APZ42_023438 Ubiquitin-conjugating enzyme E2 N, Daphnia magna

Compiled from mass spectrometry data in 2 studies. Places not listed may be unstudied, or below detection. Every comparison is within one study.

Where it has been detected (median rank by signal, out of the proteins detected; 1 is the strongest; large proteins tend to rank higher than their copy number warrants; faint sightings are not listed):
gut | rank 560 of 5000 (1 study)
whole body | rank 770 of 4400 (1 study)
whole organism | rank 1200 of 2300 (1 study)